## Pfdn2, Probable prefoldin subunit 2, Drosophila melanogaster [Q9VTE5]

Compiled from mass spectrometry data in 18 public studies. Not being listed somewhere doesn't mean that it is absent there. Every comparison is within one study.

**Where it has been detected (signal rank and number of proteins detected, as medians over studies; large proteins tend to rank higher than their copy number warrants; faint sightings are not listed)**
• preblastoderm embryo extract: no. 400 of 2500 (1 study)
• S2R+ cells: no. 540 of 4200 (1 study)
• embryo: no. 380 of 1600 (1 study)
• testis: no. 880 of 5700 (1 study)
• larva: no. 960 of 5100 (2 studies)
• prepupa: no. 1100 of 6900 (1 study)
• whole body: no. 820 of 3100 (3 studies, 810 to 2900)
• S2 cells (Drosophila melanogaster with Cricket paralysis virus): no. 540 of 1400 (1 study)
• S2 cells: no. 550 of 1400 (1 study)
• flight muscle: no. 1200 of 2200 (1 study)
• head: no. 1700 of 3800 (3 studies, 480 to 4200)
• midgut: no. 1400 of 2400 (1 study)

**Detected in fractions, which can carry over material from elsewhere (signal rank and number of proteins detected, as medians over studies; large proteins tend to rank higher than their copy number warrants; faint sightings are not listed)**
• L2-4 cells, cytoplasm: no. 420 of 3300 (1 study)
• L2-4 cells, membranes: no. 640 of 3900 (1 study)

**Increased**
• indirect flight muscles of adult Drosophila melanogaster; salm knockdown vs wild type: 2.6× (n=2)

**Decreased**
• fat body of third instar Drosophila melanogaster larvae; POLγ exonuclease-deficient mtDNA mutator vs tamas wild-type control: 1.6× (n=4)
• Drosophila S2R+ cells; Fl(2)d knockdown vs lacZ control knockdown: 2.5× (n=4)

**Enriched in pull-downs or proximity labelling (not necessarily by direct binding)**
• anti-Myc immunoprecipitates from Drosophila melanogaster S2 cells; Myc::Ecd wild-type pull-down vs mock: quantified only in Ecd WT (n=4)
• anti-Myc immunoprecipitates from Drosophila melanogaster S2 cells; Myc::Ecd del34 pull-down vs mock: quantified only in Ecd del34 (n=4)

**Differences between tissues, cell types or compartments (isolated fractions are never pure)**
• Drosophila melanogaster; jump muscle vs flight muscle: 5× higher (n=2)

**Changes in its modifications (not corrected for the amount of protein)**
• K83 SUMOylation (diGly remnant on lysine) (Q9VTE5): ovaries of adult Drosophila melanogaster, Ni-affinity purified and K-GG enriched; 6xHis-SUMO-TR pull-down vs wild-type control pull-down: quantified only in His-SUMO (n=3)